Title: Leptin receptor overlapping transcript-like 1 (LEPROTL1) in Homo sapiens

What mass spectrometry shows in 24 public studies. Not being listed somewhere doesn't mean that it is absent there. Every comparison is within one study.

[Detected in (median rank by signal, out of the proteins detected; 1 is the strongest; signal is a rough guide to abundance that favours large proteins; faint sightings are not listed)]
- sperm: no. 3200 of 6800 (2 studies, 2500 to 3900)
- SK-MEL-2 cells: no. 3300 of 6600 (1 study)
- THP-1 macrophages: no. 3000 of 5500 (1 study)
- retinal pigment epithelium: no. 3400 of 7100 (1 study)
- SUM159PT cells: no. 3400 of 5500 (1 study)
- K562 cells: no. 4100 of 7000 (3 studies, 3100 to 4700)
- LPS141 cells: no. 4100 of 6600 (1 study)
- MCF7 cells: no. 4300 of 6400 (1 study)
- iPSC-derived neurons: no. 4900 of 7500 (2 studies, 4100 to 5800)
- HEK293 cells: no. 5100 of 8000 (2 studies, 4600 to 5700)
- BLM cells: no. 5100 of 7700 (1 study)
- Jurkat cells: no. 5000 of 7500 (1 study)
- SK-MEL-147 cells: no. 5200 of 8000 (1 study)
- NCI-H1975 cells: no. 5200 of 7900 (1 study)
- MEL202 R625G-DEG cells: no. 5200 of 7900 (1 study)
- A431 cells: no. 5300 of 7900 (1 study)
- LS180 cells: no. 7600 of 11000 (1 study)

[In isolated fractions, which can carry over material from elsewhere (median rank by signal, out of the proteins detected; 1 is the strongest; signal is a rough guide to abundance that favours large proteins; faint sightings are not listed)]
- Kelly cells, plasma membrane: no. 620 of 3400 (1 study)
- SH-SY5Y cells, plasma membrane: no. 730 of 4600 (1 study)
- NBL-S cells, plasma membrane: no. 1000 of 4800 (1 study)
- NGP cells, plasma membrane: no. 1100 of 5500 (1 study)
- NB-EBC1 cells, plasma membrane: no. 1100 of 5000 (1 study)
- neuroblastoma xenograft, plasma membrane: no. 1100 of 4400 (1 study)
- NLF cells, plasma membrane: no. 1100 of 4300 (1 study)

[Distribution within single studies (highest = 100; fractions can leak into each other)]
- BT-549 cells 100, HCC1187 cells 37, MCF7 cells 31, HCC1937 cells 29, down to HCC70 cells 20
- TALL-104 cells 100, DND-41 cells 98, MHH-CALL-2 cells 90, SUP-B15 cells 88, down to HAL-01 cells 29
- SK-MEL-2 cells 100, LPS141 cells 69, MCF7 cells 49, BLM cells 46, down to NCI-H2030 cells 26

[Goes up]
- 14 days of differentiation (PBS) vs undifferentiated — human neural stem cells differentiated in culture for 14 days vs human neural stem cells in culture — 2x (n=3)
- 10 nM R1881 vs ethanol vehicle — human LNCaP cells grown in charcoal-stripped serum medium — 1.7x (n=3)
- rosiglitazone vs DMSO (8 days) — in vitro differentiated human SGBS adipocytes — 1.8x (n=3)
- 10 µM TBBPA vs DMSO (8 days) — in vitro differentiated human SGBS adipocytes — 2.4x (n=4)
- temozolomide for 21 days vs untreated — human U251 glioblastoma cells under continuous temozolomide treatment — 1.6x (n=5)

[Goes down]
- doxycycline-induced EWSR1-FLI1 knockdown vs untreated — human CHLA-10 Ewing sarcoma cells with doxycycline-inducible EWSR1-FLI1 shRNA — 1.6x (n=3)
- TGFB1 (10 ng/mL, 48 h) vs untreated — human HCCLM3 hepatocellular carcinoma cells — 1.8x (n=3)
- A-83-01 vs no inhibitor, both with TGFb — human LX2 hepatic stellate cells — 1.8x (n=3)
- crenolanib plus HPI-1 combination vs DMSO control — human MOLM-14 acute myeloid leukemia cells — 1.8x (n=3)
- 48 h after enzymatic dissociation vs undissociated monolayer — human induced pluripotent stem cell-derived retinal pigment epithelium monolayers — 1.8x (n=3)
- temozolomide for 6 days vs untreated — human U251 glioblastoma cells under continuous temozolomide treatment — 2x (n=5)